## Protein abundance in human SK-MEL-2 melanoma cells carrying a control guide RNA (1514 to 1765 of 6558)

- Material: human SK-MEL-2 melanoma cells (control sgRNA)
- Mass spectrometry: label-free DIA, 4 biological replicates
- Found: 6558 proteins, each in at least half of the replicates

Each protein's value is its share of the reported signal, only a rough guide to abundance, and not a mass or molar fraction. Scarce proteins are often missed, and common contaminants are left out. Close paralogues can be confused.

- SOD2, Superoxide dismutase [Mn], mitochondrial  100 ppm
- RER1, Protein RER1  100 ppm
- FUBP3, Far upstream element-binding protein 3  100 ppm
- HEATR1, HEAT repeat-containing protein 1  100 ppm
- EBP, 3-beta-hydroxysteroid-Delta(8),Delta(7)-isomerase  100 ppm
- NDUFS5, NADH dehydrogenase [ubiquinone] iron-sulfur protein 5  100 ppm
- SLC35B2, Adenosine 3'-phospho 5'-phosphosulfate transporter 1  100 ppm
- SSR3, Translocon-associated protein subunit gamma  100 ppm
- RPP30, Ribonuclease P protein subunit p30  100 ppm
- JPT1, Jupiter microtubule associated homolog 1  100 ppm
- SEC11A, Signal peptidase complex catalytic subunit SEC11A  100 ppm
- PHF6, PHD finger protein 6  100 ppm
- ZNF891/ZNF823/ZNF121/…, Zinc finger protein 891  100 ppm
- UBR7, Putative E3 ubiquitin-protein ligase UBR7  100 ppm
- PAFAH1B2, Platelet-activating factor acetylhydrolase IB subunit alpha2  100 ppm
- MMP14, Matrix metalloproteinase-14  100 ppm
- PRKAR1A, cAMP-dependent protein kinase type I-alpha regulatory subunit  100 ppm
- MFSD10, Major facilitator superfamily domain-containing protein 10  100 ppm
- CLCC1, Chloride channel CLIC-like protein 1  100 ppm
- DOHH, Deoxyhypusine hydroxylase  100 ppm
- FAM98A, Protein FAM98A  100 ppm
- PITPNB/PITPNA, Phosphatidylinositol transfer protein beta isoform  100 ppm
- ADAM10, Disintegrin and metalloproteinase domain-containing protein 10  100 ppm
- PSMD5, 26S proteasome non-ATPase regulatory subunit 5  100 ppm
- ILK, Scaffold protein ILK  100 ppm
- USP39, Ubiquitin carboxyl-terminal hydrolase 39  100 ppm
- DNPH1, 5-hydroxymethyl-dUMP N-hydrolase  100 ppm
- RBM4B/RBM4, RNA-binding protein 4B  100 ppm
- TWF1, Twinfilin-1  100 ppm
- TEX264, Testis-expressed protein 264  100 ppm
- AHCYL1, S-adenosylhomocysteine hydrolase-like protein 1  100 ppm
- MRPL45, Large ribosomal subunit protein mL45  100 ppm
- TOR1AIP2, Torsin-1A-interacting protein 2  100 ppm
- MRPL38, Large ribosomal subunit protein mL38  100 ppm
- CPNE3, Copine-3  100 ppm
- GTF3C3, General transcription factor 3C polypeptide 3  100 ppm
- DDX56, Probable ATP-dependent RNA helicase DDX56  100 ppm
- FAH, Fumarylacetoacetase  100 ppm
- PRPF31, U4/U6 small nuclear ribonucleoprotein Prp31  100 ppm
- COQ6, Ubiquinone biosynthesis monooxygenase COQ6, mitochondrial  100 ppm
- UBE2A, Ubiquitin-conjugating enzyme E2 A  100 ppm
- H2BC26, Histone H2B type 3-B  100 ppm
- MELTF, Melanotransferrin  100 ppm
- ZNF585B/ZNF585A, Zinc finger protein 585B  100 ppm
- OPA1, Dynamin-like GTPase OPA1, mitochondrial  100 ppm
- UAP1, UDP-N-acetylhexosamine pyrophosphorylase  100 ppm
- IMPA1, Inositol monophosphatase 1  100 ppm
- OGDH, 2-oxoglutarate dehydrogenase complex component E1  100 ppm
- GMPR2, GMP reductase 2  100 ppm
- C11orf68, UPF0696 protein C11orf68  100 ppm
- ECI1, Enoyl-CoA delta isomerase 1, mitochondrial  100 ppm
- MRPS2, Small ribosomal subunit protein uS2m  100 ppm
- DNAJB11, DnaJ homolog subfamily B member 11  100 ppm
- EXOSC6, Exosome complex component MTR3  100 ppm
- DHFR, Dihydrofolate reductase  100 ppm
- CCNA2, Cyclin-A2  100 ppm
- AAMP, Angio-associated migratory cell protein  100 ppm
- GSDMD, Gasdermin-D  100 ppm
- P4HA1, Prolyl 4-hydroxylase subunit alpha-1  99 ppm
- RPE, Ribulose-phosphate 3-epimerase  99 ppm
- MRPS27, Small ribosomal subunit protein mS27  99 ppm
- ABCF2, ATP-binding cassette sub-family F member 2  99 ppm
- UQCRQ, Cytochrome b-c1 complex subunit 8  99 ppm
- SSR4, Translocon-associated protein subunit delta  99 ppm
- GMFB, Glia maturation factor beta  99 ppm
- PRDX2, Peroxiredoxin-2  99 ppm
- SAFB2, Scaffold attachment factor B2  99 ppm
- HMGA2, High mobility group protein HMGI-C  99 ppm
- WDR43, WD repeat-containing protein 43  99 ppm
- MRPL22, Large ribosomal subunit protein uL22m  99 ppm
- ZNF622, Cytoplasmic 60S subunit biogenesis factor ZNF622  98 ppm
- UBR4, E3 ubiquitin-protein ligase UBR4  98 ppm
- PHAX, Phosphorylated adapter RNA export protein  98 ppm
- NOL7, U3 small nucleolar RNA-associated protein NOL7  98 ppm
- RALA, Ras-related protein Ral-A  98 ppm
- NCLN, BOS complex subunit NCLN  98 ppm
- HAGH, Hydroxyacylglutathione hydrolase, mitochondrial  98 ppm
- DDAH1, N(G),N(G)-dimethylarginine dimethylaminohydrolase 1  98 ppm
- STK11IP, Serine/threonine-protein kinase 11-interacting protein  98 ppm
- ASNS, Asparagine synthetase [glutamine-hydrolyzing]  98 ppm
- NDUFA8, NADH dehydrogenase [ubiquinone] 1 alpha subcomplex subunit 8  98 ppm
- LYAR, Cell growth-regulating nucleolar protein  98 ppm
- ITGA6, Integrin alpha-6  98 ppm
- PDCD10, Programmed cell death protein 10  97 ppm
- SLC30A1, Proton-coupled zinc antiporter SLC30A1  97 ppm
- UBA3, NEDD8-activating enzyme E1 catalytic subunit  97 ppm
- GRN, Progranulin  97 ppm
- DDX42, ATP-dependent RNA helicase DDX42  97 ppm
- BABAM2, BRISC and BRCA1-A complex member 2  97 ppm
- NDUFA9, NADH dehydrogenase [ubiquinone] 1 alpha subcomplex subunit 9, mitochondrial  97 ppm
- TIA1/TIAL1, Cytotoxic granule associated RNA binding protein TIA1  97 ppm
- DIABLO, Diablo IAP-binding mitochondrial protein  97 ppm
- ACOT1, Acyl-coenzyme A thioesterase 1  97 ppm
- ERH, Enhancer of rudimentary homolog  97 ppm
- ATP5IF1, ATPase inhibitor, mitochondrial  96 ppm
- COPS5, COP9 signalosome complex subunit 5  96 ppm
- BUD23, 18S rRNA (guanine-N(7))-methyltransferase  96 ppm
- RRP8, Ribosomal RNA-processing protein 8  96 ppm
- PWP2, Periodic tryptophan protein 2 homolog  96 ppm
- NUP98, Nuclear pore complex protein Nup98-Nup96  96 ppm
- PFAS, Phosphoribosylformylglycinamidine synthase  96 ppm
- BCL7C/BCL7B, B-cell CLL/lymphoma 7 protein family member C  96 ppm
- SEC63, Translocation protein SEC63 homolog  96 ppm
- UQCRH, Cytochrome b-c1 complex subunit 6, mitochondrial  96 ppm
- EMC2, ER membrane protein complex subunit 2  96 ppm
- THG1L, Probable tRNA(His) guanylyltransferase  96 ppm
- WDR36, WD repeat-containing protein 36  96 ppm
- EIF2AK2, Interferon-induced, double-stranded RNA-activated protein kinase  95 ppm
- CDC5L, Cell division cycle 5-like protein  95 ppm
- SCD, Stearoyl-CoA desaturase  95 ppm
- PLOD1, Procollagen-lysine,2-oxoglutarate 5-dioxygenase 1  95 ppm
- RBM22, Pre-mRNA-splicing factor RBM22  95 ppm
- DRG1, Developmentally-regulated GTP-binding protein 1  95 ppm
- NOMO1, BOS complex subunit NOMO1  95 ppm
- IKBIP, Inhibitor of nuclear factor kappa-B kinase-interacting protein  95 ppm
- PYCR1/PYCR2, Pyrroline-5-carboxylate reductase 1, mitochondrial  95 ppm
- EIF2B1, Translation initiation factor eIF2B subunit alpha  95 ppm
- NOL6, Nucleolar protein 6  95 ppm
- IST1, IST1 homolog  95 ppm
- CACNA1E, Voltage-dependent R-type calcium channel subunit alpha-1E  95 ppm
- PRKRA, Interferon-inducible double-stranded RNA-dependent protein kinase activator A  94 ppm
- MRPL19, Large ribosomal subunit protein bL19m  94 ppm
- NCAPD2, Condensin complex subunit 1  94 ppm
- PRPF40A, Pre-mRNA-processing factor 40 homolog A  94 ppm
- XPO7, Exportin-7  94 ppm
- PRKACA, cAMP-dependent protein kinase catalytic subunit alpha  94 ppm
- IFI16, Gamma-interferon-inducible protein 16  94 ppm
- SARS2, Serine--tRNA ligase, mitochondrial  94 ppm
- LLPH, Protein LLP homolog  94 ppm
- TPM2, Tropomyosin beta chain  94 ppm
- CRTAP, Cartilage-associated protein  94 ppm
- ACTR1A, Alpha-centractin  94 ppm
- CYB5B, Cytochrome b5 type B  94 ppm
- CELF1, CUGBP Elav-like family member 1  94 ppm
- BAX, Apoptosis regulator BAX  94 ppm
- TSG101, Tumor susceptibility gene 101 protein  94 ppm
- PAFAH1B3, Platelet-activating factor acetylhydrolase IB subunit alpha1  94 ppm
- CIAO1, Probable cytosolic iron-sulfur protein assembly protein CIAO1  94 ppm
- PPFIA1, Liprin-alpha-1  93 ppm
- PRRC2A, Protein PRRC2A  93 ppm
- RPRD1B, Regulation of nuclear pre-mRNA domain-containing protein 1B  93 ppm
- PSPH, Phosphoserine phosphatase  93 ppm
- ATP6AP1, V-type proton ATPase subunit S1  93 ppm
- NMT1, Glycylpeptide N-tetradecanoyltransferase 1  93 ppm
- PLAA, Phospholipase A-2-activating protein  93 ppm
- ARL3, ADP-ribosylation factor-like protein 3  93 ppm
- ITPA, Inosine triphosphate pyrophosphatase  93 ppm
- NT5DC1, 5'-nucleotidase domain-containing protein 1  93 ppm
- ADI1, Acireductone dioxygenase  92 ppm
- MEMO1, Protein MEMO1  92 ppm
- PARVA, Alpha-parvin  92 ppm
- SUGT1, Protein SGT1 homolog  92 ppm
- BRIX1, Ribosome biogenesis protein BRX1 homolog  92 ppm
- AP2A1, AP-2 complex subunit alpha-1  92 ppm
- TRIM25, E3 ubiquitin/ISG15 ligase TRIM25  92 ppm
- AP2S1, AP-2 complex subunit sigma  92 ppm
- SCRN1, Secernin-1  92 ppm
- CASP3, Caspase-3  92 ppm
- BLVRA, Biliverdin reductase A  92 ppm
- CD151, CD151 antigen  92 ppm
- EIF2B5, Translation initiation factor eIF2B subunit epsilon  92 ppm
- EDF1, Endothelial differentiation-related factor 1  92 ppm
- CCDC93, Coiled-coil domain-containing protein 93  92 ppm
- NUP214, Nuclear pore complex protein Nup214  92 ppm
- HCCS, Holocytochrome c-type synthase  92 ppm
- MAPRE2, Microtubule-associated protein RP/EB family member 2  91 ppm
- APOBEC3B, DNA dC->dU-editing enzyme APOBEC-3B  91 ppm
- PURA, Transcriptional activator protein Pur-alpha  91 ppm
- NCOA5, Nuclear receptor coactivator 5  91 ppm
- APOD, Apolipoprotein D  91 ppm
- ZMPSTE24, CAAX prenyl protease 1 homolog  91 ppm
- AIFM2, Ferroptosis suppressor protein 1  91 ppm
- ARHGAP17, Rho GTPase-activating protein 17  91 ppm
- PDCD11, Protein RRP5 homolog  91 ppm
- SLC16A1, Monocarboxylate transporter 1  91 ppm
- NUDT4B, Diphosphoinositol polyphosphate phosphohydrolase NUDT4B  91 ppm
- BASP1, Brain acid soluble protein 1  91 ppm
- PHPT1, 14 kDa phosphohistidine phosphatase  90 ppm
- SF3B4, Splicing factor 3B subunit 4  90 ppm
- CKAP5, Cytoskeleton-associated protein 5  90 ppm
- COPG2, Coatomer subunit gamma-2  90 ppm
- MOV10, Helicase MOV-10  90 ppm
- NSF, Vesicle-fusing ATPase  90 ppm
- STX12, Syntaxin-12  90 ppm
- AP1B1, AP-1 complex subunit beta-1  90 ppm
- PMEL, Melanocyte protein PMEL  90 ppm
- ZCCHC8, Zinc finger CCHC domain-containing protein 8  90 ppm
- ATL3, Atlastin-3  90 ppm
- MRPL43, Large ribosomal subunit protein mL43  90 ppm
- ATXN10, Ataxin-10  90 ppm
- NEDD4/NEDD4L, E3 ubiquitin-protein ligase NEDD4  90 ppm
- PGM3, Phosphoacetylglucosamine mutase  90 ppm
- NNT, NAD(P) transhydrogenase, mitochondrial  90 ppm
- TOP2A/TOP2B, DNA topoisomerase 2-alpha  90 ppm
- TUBG1, Tubulin gamma-1 chain  90 ppm
- PTTG1IP, Pituitary tumor-transforming gene 1 protein-interacting protein  89 ppm
- RRP7A, Ribosomal RNA-processing protein 7 homolog A  89 ppm
- NUDT4, Diphosphoinositol polyphosphate phosphohydrolase 2  89 ppm
- OGFR, Opioid growth factor receptor  89 ppm
- ENAH, Protein enabled homolog  89 ppm
- LCMT1, Leucine carboxyl methyltransferase 1  89 ppm
- NCKAP1, Nck-associated protein 1  89 ppm
- CSNK1A1, Casein kinase I isoform alpha  89 ppm
- HLA-B, HLA class I histocompatibility antigen, B alpha chain  89 ppm
- EDC4, Enhancer of mRNA-decapping protein 4  88 ppm
- MRPS16, Small ribosomal subunit protein bS16m  88 ppm
- FHL2, Four and a half LIM domains protein 2  88 ppm
- AFG2A, ATPase family gene 2 protein homolog A  88 ppm
- AASS, Alpha-aminoadipic semialdehyde synthase, mitochondrial  88 ppm
- WDR74, WD repeat-containing protein 74  88 ppm
- RBM17, Splicing factor 45  88 ppm
- CAPN1, Calpain-1 catalytic subunit  88 ppm
- RFC3, Replication factor C subunit 3  88 ppm
- RPA3, Replication protein A 14 kDa subunit  88 ppm
- LAS1L, Ribosomal biogenesis protein LAS1L  88 ppm
- NT5C2, Cytosolic purine 5'-nucleotidase  88 ppm
- GPX8, Probable glutathione peroxidase 8  88 ppm
- AK1, Adenylate kinase isoenzyme 1  88 ppm
- SLIRP, SRA stem-loop-interacting RNA-binding protein, mitochondrial  88 ppm
- TBL3, Transducin beta-like protein 3  88 ppm
- NDUFB3, NADH dehydrogenase [ubiquinone] 1 beta subcomplex subunit 3  87 ppm
- MRRF, Ribosome-recycling factor, mitochondrial  87 ppm
- CCDC47, PAT complex subunit CCDC47  87 ppm
- DNPEP, Aspartyl aminopeptidase  87 ppm
- SH3GL1, Endophilin-A2  87 ppm
- RBM12B, RNA-binding protein 12B  87 ppm
- H1-10, Histone H1.10  87 ppm
- NDUFS7, NADH dehydrogenase [ubiquinone] iron-sulfur protein 7, mitochondrial  87 ppm
- OGA, Protein O-GlcNAcase  87 ppm
- HMGN1, Non-histone chromosomal protein HMG-14  87 ppm
- ENO3, Beta-enolase  87 ppm
- NPC1, NPC intracellular cholesterol transporter 1  87 ppm
- ESYT1, Extended synaptotagmin-1  87 ppm
- LRPAP1, Alpha-2-macroglobulin receptor-associated protein  87 ppm
- YIPF4, Protein YIPF4  86 ppm
- NAGA, Alpha-N-acetylgalactosaminidase  86 ppm
- PPP1R2, Protein phosphatase inhibitor 2  86 ppm
- DNM3, Dynamin-3  86 ppm
- COX17, Cytochrome c oxidase copper chaperone  86 ppm
- GATAD2A/GATAD2B, Transcriptional repressor p66-alpha  86 ppm
- NHERF1, Na(+)/H(+) exchange regulatory cofactor NHE-RF1  86 ppm
- CTBP2/CTBP1, C-terminal-binding protein 2  86 ppm
- PPP3CA, Protein phosphatase 3 catalytic subunit alpha  86 ppm
- MOGS, Mannosyl-oligosaccharide glucosidase  86 ppm
- FERMT2, Fermitin family homolog 2  86 ppm
- AP1M1/AP1M2, AP-1 complex subunit mu-1  86 ppm
- PALLD, Palladin  86 ppm
- PIN4, Peptidyl-prolyl cis-trans isomerase NIMA-interacting 4  86 ppm
- NUDT3, Diphosphoinositol polyphosphate phosphohydrolase 1  85 ppm
- MRPS34, Small ribosomal subunit protein mS34  85 ppm
- FAM136A, Protein FAM136A  85 ppm
- ZPR1, Zinc finger protein ZPR1  85 ppm